LOC100068926 (Globin B1) in Equus caballus

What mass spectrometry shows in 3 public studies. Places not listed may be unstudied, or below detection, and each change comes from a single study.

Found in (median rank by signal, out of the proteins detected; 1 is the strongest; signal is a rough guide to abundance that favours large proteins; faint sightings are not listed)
superficial digital flexor tendon  no. 260 of 4600 (1 study)
deep digital flexor tendon  no. 290 of 3900 (1 study)
left atrium  no. 280 of 2500 (1 study)
common digital extensor tendon  no. 570 of 3800 (1 study)
right atrium  no. 1600 of 3000 (1 study)

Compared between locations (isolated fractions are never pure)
Equus caballus | deep digital flexor tendon vs common digital extensor tendon | 2.3x higher (n=19)
Equus caballus | superficial digital flexor tendon vs common digital extensor tendon | 3x higher (n=19)